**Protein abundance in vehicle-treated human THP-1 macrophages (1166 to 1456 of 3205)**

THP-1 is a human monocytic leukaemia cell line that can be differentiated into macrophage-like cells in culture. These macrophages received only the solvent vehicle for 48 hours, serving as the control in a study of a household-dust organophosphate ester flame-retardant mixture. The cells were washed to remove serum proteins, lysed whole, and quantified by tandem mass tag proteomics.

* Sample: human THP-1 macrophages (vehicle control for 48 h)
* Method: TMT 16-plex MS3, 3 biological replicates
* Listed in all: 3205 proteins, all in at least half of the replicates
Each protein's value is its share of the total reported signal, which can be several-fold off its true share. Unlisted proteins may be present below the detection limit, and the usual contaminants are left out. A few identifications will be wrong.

| gene name | description | amount (%) |
| --- | --- | --- |
| TOMM20 | Mitochondrial import receptor subunit TOM20 homolog | 0.019 |
| MARK3 | MAP/microtubule affinity-regulating kinase 3 | 0.019 |
| KPNA4 | Importin subunit alpha-3 | 0.019 |
| OXSR1 | Serine/threonine-protein kinase OSR1 | 0.019 |
| ANKRD17 | Ankyrin repeat domain-containing protein 17 | 0.019 |
| SYAP1 | Synapse-associated protein 1 | 0.019 |
| TNFAIP8L3 | Tumor necrosis factor alpha-induced protein 8-like protein 3 | 0.019 |
| GIGYF2 | GRB10-interacting GYF protein 2 | 0.019 |
| FKBP4 | Peptidyl-prolyl cis-trans isomerase FKBP4 | 0.019 |
| PDLIM7 | PDZ and LIM domain protein 7 | 0.019 |
| ABHD12 | Lysophosphatidylserine lipase ABHD12 | 0.019 |
| CDC5L | Cell division cycle 5-like protein | 0.019 |
| EIF3I | Eukaryotic translation initiation factor 3 subunit I | 0.019 |
| COPS5 | COP9 signalosome complex subunit 5 | 0.019 |
| ISOC1 | Isochorismatase domain-containing protein 1 | 0.019 |
| PSMB3 | Proteasome subunit beta type-3 | 0.019 |
| STAT6 | Signal transducer and activator of transcription 6 | 0.019 |
| ATP13A1 | Endoplasmic reticulum transmembrane helix translocase | 0.019 |
| CNPY3 | Protein canopy homolog 3 | 0.019 |
| BRK1 | Protein BRICK1 | 0.019 |
| GALM | Galactose mutarotase | 0.019 |
| AP3M1 | AP-3 complex subunit mu-1 | 0.019 |
| DAZAP1 | DAZ-associated protein 1 | 0.019 |
| DNAJC8 | DnaJ homolog subfamily C member 8 | 0.019 |
| ANP32E | Acidic leucine-rich nuclear phosphoprotein 32 family member E | 0.019 |
| IDH3B | Isocitrate dehydrogenase [NAD] subunit beta, mitochondrial | 0.018 |
| XRN2 | 5'-3' exoribonuclease 2 | 0.018 |
| RPS21 | Small ribosomal subunit protein eS21 | 0.018 |
| CBR1 | Carbonyl reductase [NADPH] 1 | 0.018 |
| PBDC1 | Protein PBDC1 | 0.018 |
| PSPC1 | Paraspeckle component 1 | 0.018 |
| ERH | Enhancer of rudimentary homolog | 0.018 |
| PCYOX1 | Prenylcysteine oxidase 1 | 0.018 |
| COPS2 | COP9 signalosome complex subunit 2 | 0.018 |
| SUGT1 | Protein SGT1 homolog | 0.018 |
| PLCB3 | 1-phosphatidylinositol 4,5-bisphosphate phosphodiesterase beta-3 | 0.018 |
| ARFGEF1 | Brefeldin A-inhibited guanine nucleotide-exchange protein 1 | 0.018 |
| SON | Protein SON | 0.018 |
| CHID1 | Chitinase domain-containing protein 1 | 0.018 |
| PTPA | Serine/threonine-protein phosphatase 2A activator | 0.018 |
| EIF4A2 | Eukaryotic initiation factor 4A-II | 0.018 |
| ATP1B3 | Sodium/potassium-transporting ATPase subunit beta-3 | 0.018 |
| COASY | Bifunctional coenzyme A synthase | 0.018 |
| NUP62 | Nuclear pore glycoprotein p62 | 0.018 |
| GGPS1 | Geranylgeranyl pyrophosphate synthase | 0.018 |
| LPL | Lipoprotein lipase | 0.018 |
| FCRLA | Fc receptor-like A | 0.018 |
| NIT2 | Omega-amidase NIT2 | 0.018 |
| U2AF2 | Splicing factor U2AF 65 kDa subunit | 0.018 |
| CD109 | CD109 antigen | 0.018 |
| TMT1B | Thiol S-methyltransferase TMT1B | 0.018 |
| ECHDC1 | Ethylmalonyl-CoA decarboxylase | 0.018 |
| LYN | Tyrosine-protein kinase Lyn | 0.018 |
| CUL4B | Cullin-4B | 0.018 |
| AIMP2 | Aminoacyl tRNA synthase complex-interacting multifunctional protein 2 | 0.018 |
| ATP5MJ | ATP synthase F(0) complex subunit j, mitochondrial | 0.018 |
| MAP4K4 | Mitogen-activated protein kinase kinase kinase kinase 4 | 0.018 |
| PI4K2A | Phosphatidylinositol 4-kinase type 2-alpha | 0.018 |
| ALDH16A1 | Aldehyde dehydrogenase family 16 member A1 | 0.018 |
| ABCD3 | ATP-binding cassette sub-family D member 3 | 0.018 |
| IDI1 | Isopentenyl-diphosphate Delta-isomerase 1 | 0.018 |
| PPP2CA | Serine/threonine-protein phosphatase 2A catalytic subunit alpha isoform | 0.018 |
| LPXN | Leupaxin | 0.018 |
| GABARAPL2 | Gamma-aminobutyric acid receptor-associated protein-like 2 | 0.018 |
| WDR26 | WD repeat-containing protein 26 | 0.018 |
| GPD2 | Glycerol-3-phosphate dehydrogenase, mitochondrial | 0.018 |
| TRAPPC3 | Trafficking protein particle complex subunit 3 | 0.018 |
| MPDU1 | Mannose-P-dolichol utilization defect 1 protein | 0.018 |
| RAB6A | Ras-related protein Rab-6A | 0.018 |
| GM2A | Ganglioside GM2 activator | 0.017 |
| ATP2B4 | Plasma membrane calcium-transporting ATPase 4 | 0.017 |
| LACTB2 | Endoribonuclease LACTB2 | 0.017 |
| ATP6V0A1 | V-type proton ATPase 116 kDa subunit a 1 | 0.017 |
| PURA | Transcriptional activator protein Pur-alpha | 0.017 |
| PTGR1 | Prostaglandin reductase 1 | 0.017 |
| NSDHL | Sterol-4-alpha-carboxylate 3-dehydrogenase, decarboxylating | 0.017 |
| GRHPR | Glyoxylate reductase/hydroxypyruvate reductase | 0.017 |
| LYPLA2 | Acyl-protein thioesterase 2 | 0.017 |
| ARHGAP10 | Rho GTPase-activating protein 10 | 0.017 |
| G3BP2 | Ras GTPase-activating protein-binding protein 2 | 0.017 |
| MYO1B | Unconventional myosin-Ib | 0.017 |
| PRPSAP1 | Phosphoribosyl pyrophosphate synthase-associated protein 1 | 0.017 |
| RRP12 | RRP12-like protein | 0.017 |
| FAM3C | Protein FAM3C | 0.017 |
| MAT2A | S-adenosylmethionine synthase isoform type-2 | 0.017 |
| CAPZA2 | F-actin-capping protein subunit alpha-2 | 0.017 |
| PGP | Glycerol-3-phosphate phosphatase | 0.017 |
| GDF15 | Growth/differentiation factor 15 | 0.017 |
| RAB7B | Ras-related protein Rab-7b | 0.017 |
| DENR | Density-regulated protein | 0.017 |
| DHCR24 | Delta(24)-sterol reductase | 0.017 |
| NDUFV2 | NADH dehydrogenase [ubiquinone] flavoprotein 2, mitochondrial | 0.017 |
| TLN2 | Talin-2 | 0.017 |
| DPP9 | Dipeptidyl peptidase 9 | 0.017 |
| EHD4 | EH domain-containing protein 4 | 0.017 |
| HNRNPH3 | Heterogeneous nuclear ribonucleoprotein H3 | 0.017 |
| ACADS | Short-chain specific acyl-CoA dehydrogenase, mitochondrial | 0.017 |
| SEC24D | Protein transport protein Sec24D | 0.017 |
| GLMN | Glomulin | 0.017 |
| PAFAH1B1 | Platelet-activating factor acetylhydrolase IB subunit beta | 0.017 |
| VPS35L | VPS35 endosomal protein-sorting factor-like | 0.017 |
| UBQLN1 | Ubiquilin-1 | 0.017 |
| CCDC47 | PAT complex subunit CCDC47 | 0.017 |
| PPP4R3A | Serine/threonine-protein phosphatase 4 regulatory subunit 3A | 0.017 |
| EIF3C | Eukaryotic translation initiation factor 3 subunit C | 0.017 |
| IKBKB | Inhibitor of nuclear factor kappa-B kinase subunit beta | 0.017 |
| RIC8A | Chaperone Ric-8A | 0.017 |
| SAMD9 | Sterile alpha motif domain-containing protein 9 | 0.017 |
| ACAP2 | Arf-GAP with coiled-coil, ANK repeat and PH domain-containing protein 2 | 0.017 |
| PPME1 | Protein phosphatase methylesterase 1 | 0.017 |
| GOLPH3 | Golgi phosphoprotein 3 | 0.017 |
| PGM3 | Phosphoacetylglucosamine mutase | 0.017 |
| TMED9 | Transmembrane emp24 domain-containing protein 9 | 0.017 |
| EIF3F | Eukaryotic translation initiation factor 3 subunit F | 0.017 |
| MECP2 | Methyl-CpG-binding protein 2 | 0.016 |
| MPC2 | Mitochondrial pyruvate carrier 2 | 0.016 |
| PC | Pyruvate carboxylase, mitochondrial | 0.016 |
| UBE2L3 | Ubiquitin-conjugating enzyme E2 L3 | 0.016 |
| ACTBL2 | Beta-actin-like protein 2 | 0.016 |
| MRTO4 | mRNA turnover protein 4 homolog | 0.016 |
| EIF4H | Eukaryotic translation initiation factor 4H | 0.016 |
| MIA2 | Melanoma inhibitory activity protein 2 | 0.016 |
| PNN | Pinin | 0.016 |
| SORD | Sorbitol dehydrogenase | 0.016 |
| BLVRA | Biliverdin reductase A | 0.016 |
| CCAR1 | Cell division cycle and apoptosis regulator protein 1 | 0.016 |
| FDFT1 | Squalene synthase | 0.016 |
| CNOT9 | CCR4-NOT transcription complex subunit 9 | 0.016 |
| ATXN10 | Ataxin-10 | 0.016 |
| ARL8B | ADP-ribosylation factor-like protein 8B | 0.016 |
| WASF2 | Actin-binding protein WASF2 | 0.016 |
| PPP6R3 | Serine/threonine-protein phosphatase 6 regulatory subunit 3 | 0.016 |
| MARS1 | Methionine--tRNA ligase, cytoplasmic | 0.016 |
| DCTN4 | Dynactin subunit 4 | 0.016 |
| RPS15 | Small ribosomal subunit protein uS19 | 0.016 |
| DIAPH2 | Protein diaphanous homolog 2 | 0.016 |
| LSM7 | U6 snRNA-associated Sm-like protein LSm7 | 0.016 |
| ARF6 | ADP-ribosylation factor 6 | 0.016 |
| SFXN3 | Sideroflexin-3 | 0.016 |
| CSK | Tyrosine-protein kinase CSK | 0.016 |
| EPHX1 | Epoxide hydrolase 1 | 0.016 |
| PURB | Transcriptional regulator protein Pur-beta | 0.016 |
| RAC1 | Ras-related C3 botulinum toxin substrate 1 | 0.016 |
| UNC45A | Protein unc-45 homolog A | 0.016 |
| PMM2 | Phosphomannomutase 2 | 0.016 |
| LMAN1 | Protein ERGIC-53 | 0.016 |
| MGST3 | Glutathione S-transferase 3, mitochondrial | 0.016 |
| SUMF2 | Inactive C-alpha-formylglycine-generating enzyme 2 | 0.016 |
| PDCD5 | Programmed cell death protein 5 | 0.016 |
| TXN2 | Thioredoxin, mitochondrial | 0.016 |
| MAP2K3 | Dual specificity mitogen-activated protein kinase kinase 3 | 0.016 |
| H2AC21 | Histone H2A type 2-B | 0.016 |
| SEC62 | Translocation protein SEC62 | 0.016 |
| SKIC3 | Superkiller complex protein 3 | 0.016 |
| DYNC1LI2 | Cytoplasmic dynein 1 light intermediate chain 2 | 0.016 |
| BAX | Apoptosis regulator BAX | 0.016 |
| PSMD14 | 26S proteasome non-ATPase regulatory subunit 14 | 0.016 |
| PPP6R1 | Serine/threonine-protein phosphatase 6 regulatory subunit 1 | 0.016 |
| C1QBP | Complement component 1 Q subcomponent-binding protein, mitochondrial | 0.016 |
| HEXA | Beta-hexosaminidase subunit alpha | 0.016 |
| PPP6R2 | Serine/threonine-protein phosphatase 6 regulatory subunit 2 | 0.016 |
| IRGQ | Immunity-related GTPase family Q protein | 0.016 |
| SLC16A3 | Monocarboxylate transporter 4 | 0.016 |
| EML2 | Echinoderm microtubule-associated protein-like 2 | 0.016 |
| TMEM43 | Transmembrane protein 43 | 0.016 |
| PSMB6 | Proteasome subunit beta type-6 | 0.016 |
| COX4I1 | Cytochrome c oxidase subunit 4 isoform 1, mitochondrial | 0.016 |
| NCBP1 | Nuclear cap-binding protein subunit 1 | 0.016 |
| EIF4G3 | Eukaryotic translation initiation factor 4 gamma 3 | 0.016 |
| ENSA | Alpha-endosulfine | 0.015 |
| PMPCB | Mitochondrial-processing peptidase subunit beta | 0.015 |
| DDX6 | Probable ATP-dependent RNA helicase DDX6 | 0.015 |
| KPNA3 | Importin subunit alpha-4 | 0.015 |
| MAP1B | Microtubule-associated protein 1B | 0.015 |
| STAT3 | Signal transducer and activator of transcription 3 | 0.015 |
| RAD23A | UV excision repair protein RAD23 homolog A | 0.015 |
| PGRMC2 | Membrane-associated progesterone receptor component 2 | 0.015 |
| SCPEP1 | Retinoid-inducible serine carboxypeptidase | 0.015 |
| WNK1 | Serine/threonine-protein kinase WNK1 | 0.015 |
| DNAJB6 | DnaJ homolog subfamily B member 6 | 0.015 |
| BLMH | Bleomycin hydrolase | 0.015 |
| LBR | Delta(14)-sterol reductase LBR | 0.015 |
| FNTA | Protein farnesyltransferase/geranylgeranyltransferase type-1 subunit alpha | 0.015 |
| NMT1 | Glycylpeptide N-tetradecanoyltransferase 1 | 0.015 |
| HINT1 | Adenosine 5'-monophosphoramidase HINT1 | 0.015 |
| GTPBP4 | GTP-binding protein 4 | 0.015 |
| PAFAH1B2 | Platelet-activating factor acetylhydrolase IB subunit alpha2 | 0.015 |
| STOML2 | Stomatin-like protein 2, mitochondrial | 0.015 |
| COPE | Coatomer subunit epsilon | 0.015 |
| ATP5F1E | ATP synthase F(1) complex subunit epsilon, mitochondrial | 0.015 |
| RUFY1 | RUN and FYVE domain-containing protein 1 | 0.015 |
| GNPAT | Dihydroxyacetone phosphate acyltransferase | 0.015 |
| UQCRB | Cytochrome b-c1 complex subunit 7 | 0.015 |
| FRYL | Protein furry homolog-like | 0.015 |
| SRSF5 | Serine/arginine-rich splicing factor 5 | 0.015 |
| CRAT | Carnitine O-acetyltransferase | 0.015 |
| SMARCA2 | SWI/SNF-related matrix-associated actin-dependent regulator of chromatin subfamily A member 2 | 0.015 |
| DNAJC7 | DnaJ homolog subfamily C member 7 | 0.015 |
| TOMM70 | Mitochondrial import receptor subunit TOM70 | 0.015 |
| GTF2I | General transcription factor II-I | 0.015 |
| NDRG2 | Protein NDRG2 | 0.015 |
| THRAP3 | Thyroid hormone receptor-associated protein 3 | 0.015 |
| NDUFS1 | NADH-ubiquinone oxidoreductase 75 kDa subunit, mitochondrial | 0.015 |
| SUB1 | Activated RNA polymerase II transcriptional coactivator p15 | 0.015 |
| ALDOC | Fructose-bisphosphate aldolase C | 0.015 |
| SKIC8 | Superkiller complex protein 8 | 0.015 |
| HYPK | Huntingtin-interacting protein K | 0.015 |
| EIF1 | Eukaryotic translation initiation factor 1 | 0.015 |
| EIF3K | Eukaryotic translation initiation factor 3 subunit K | 0.015 |
| UBLCP1 | Ubiquitin-like domain-containing CTD phosphatase 1 | 0.014 |
| DYNLL1 | Dynein light chain 1, cytoplasmic | 0.014 |
| SIL1 | Nucleotide exchange factor SIL1 | 0.014 |
| DDX18 | ATP-dependent RNA helicase DDX18 | 0.014 |
| CKB | Creatine kinase B-type | 0.014 |
| WASHC2A | WASH complex subunit 2A | 0.014 |
| THOC3 | THO complex subunit 3 | 0.014 |
| SEPTIN2 | Septin-2 | 0.014 |
| TIMM44 | Mitochondrial import inner membrane translocase subunit TIM44 | 0.014 |
| ASCC2 | Activating signal cointegrator 1 complex subunit 2 | 0.014 |
| H2AZ2 | Histone H2A.V | 0.014 |
| CDV3 | Protein CDV3 homolog | 0.014 |
| FMNL2 | Formin-like protein 2 | 0.014 |
| PRKCD | Protein kinase C delta type | 0.014 |
| DEK | Protein DEK | 0.014 |
| MRPL12 | Large ribosomal subunit protein bL12m | 0.014 |
| GAK | Cyclin-G-associated kinase | 0.014 |
| SNRPD1 | Small nuclear ribonucleoprotein Sm D1 | 0.014 |
| RPS26 | Small ribosomal subunit protein eS26 | 0.014 |
| PSMB4 | Proteasome subunit beta type-4 | 0.014 |
| RP2 | Protein XRP2 | 0.014 |
| GSK3A | Glycogen synthase kinase-3 alpha | 0.014 |
| EIF2B1 | Translation initiation factor eIF2B subunit alpha | 0.014 |
| WASHC5 | WASH complex subunit 5 | 0.014 |
| ATAD1 | Outer mitochondrial transmembrane helix translocase | 0.014 |
| NDUFS3 | NADH dehydrogenase [ubiquinone] iron-sulfur protein 3, mitochondrial | 0.014 |
| ACOX1 | Peroxisomal acyl-coenzyme A oxidase 1 | 0.014 |
| BANF1 | Barrier-to-autointegration factor | 0.014 |
| MMS19 | MMS19 nucleotide excision repair protein homolog | 0.014 |
| SPG21 | Maspardin | 0.014 |
| PPP2CB | Serine/threonine-protein phosphatase 2A catalytic subunit beta isoform | 0.014 |
| FAM107B | Protein FAM107B | 0.014 |
| OSBP | Oxysterol-binding protein 1 | 0.014 |
| NAGA | Alpha-N-acetylgalactosaminidase | 0.014 |
| USP5 | Ubiquitin carboxyl-terminal hydrolase 5 | 0.014 |
| TNFAIP8 | Tumor necrosis factor alpha-induced protein 8 | 0.014 |
| ABR | Active breakpoint cluster region-related protein | 0.014 |
| PFDN2 | Prefoldin subunit 2 | 0.014 |
| NAGK | N-acetyl-D-glucosamine kinase | 0.014 |
| STK24 | Serine/threonine-protein kinase 24 | 0.014 |
| TBC1D9B | TBC1 domain family member 9B | 0.014 |
| PDLIM5 | PDZ and LIM domain protein 5 | 0.014 |
| PLIN2 | Perilipin-2 | 0.014 |
| PTPN11 | Tyrosine-protein phosphatase non-receptor type 11 | 0.014 |
| CHKB | Choline/ethanolamine kinase | 0.014 |
| DDRGK1 | DDRGK domain-containing protein 1 | 0.014 |
| WBP2 | WW domain-binding protein 2 | 0.014 |
| IDE | Insulin-degrading enzyme | 0.014 |
| FXR1 | RNA-binding protein FXR1 | 0.014 |
| LYPLA1 | Acyl-protein thioesterase 1 | 0.014 |
| TXNDC5 | Thioredoxin domain-containing protein 5 | 0.014 |
| GBF1 | Golgi-specific brefeldin A-resistance guanine nucleotide exchange factor 1 | 0.014 |
| MOB1B | MOB kinase activator 1B | 0.014 |
| PRKAR1A | cAMP-dependent protein kinase type I-alpha regulatory subunit | 0.014 |
| HCFC1 | Host cell factor 1 | 0.014 |
| HNRNPA3 | Heterogeneous nuclear ribonucleoprotein A3 | 0.014 |
| MT1X | Metallothionein-1X | 0.014 |
| DNAJC10 | DnaJ homolog subfamily C member 10 | 0.014 |
| AIF1 | Allograft inflammatory factor 1 | 0.014 |
| PDCD6 | Programmed cell death protein 6 | 0.013 |
| BCLAF1 | Bcl-2-associated transcription factor 1 | 0.013 |
| ACSL5 | Long-chain-fatty-acid--CoA ligase 5 | 0.013 |
| DDX46 | Probable ATP-dependent RNA helicase DDX46 | 0.013 |
| LSM12 | Protein LSM12 | 0.013 |
| PDXDC1 | Pyridoxal-dependent decarboxylase domain-containing protein 1 | 0.013 |
| APLP2 | Amyloid beta precursor like protein 2 | 0.013 |
| AIMP1 | Aminoacyl tRNA synthase complex-interacting multifunctional protein 1 | 0.013 |
| RBM39 | RNA-binding protein 39 | 0.013 |
| SDF2L1 | Stromal cell-derived factor 2-like protein 1 | 0.013 |
| ARHGEF11 | Rho guanine nucleotide exchange factor 11 | 0.013 |
| THOP1 | Thimet oligopeptidase | 0.013 |
| HERC4 | Probable E3 ubiquitin-protein ligase HERC4 | 0.013 |
| GPNMB | Transmembrane glycoprotein NMB | 0.013 |
| SMU1 | WD40 repeat-containing protein SMU1 | 0.013 |
| PEX14 | Peroxisomal membrane protein PEX14 | 0.013 |
| MSRA | Mitochondrial peptide methionine sulfoxide reductase | 0.013 |
| HEBP2 | Heme-binding protein 2 | 0.013 |
| NIBAN1 | Protein Niban 1 | 0.013 |
| PYCR2 | Pyrroline-5-carboxylate reductase 2 | 0.013 |
| SEC61B | Protein transport protein Sec61 subunit beta | 0.013 |
| VAMP7 | Vesicle-associated membrane protein 7 | 0.013 |
| HMGCS1 | Hydroxymethylglutaryl-CoA synthase, cytoplasmic | 0.013 |